Title: Sus scrofa TIMM29 – Translocase of inner mitochondrial membrane 29

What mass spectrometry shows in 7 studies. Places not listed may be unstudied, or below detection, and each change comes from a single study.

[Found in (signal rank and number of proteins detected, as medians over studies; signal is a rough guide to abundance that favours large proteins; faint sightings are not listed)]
• anterior pituitary cells; #1800 of 6400 (1 study)
• right ventricle; #2200 of 5000 (1 study)
• right atrium; #2600 of 5200 (1 study)
• left atrium; #2700 of 5200 (1 study)
• cecum; #2200 of 3500 (1 study)
• pancreatic ductal organoids; #3300 of 8300 (1 study)
• left ventricle; #2800 of 5000 (1 study)
• duodenum; #2400 of 3500 (1 study)
• caudate nucleus; #3100 of 5100 (1 study)
• pancreas; #4100 of 6500 (2 studies, 3900 to 4300)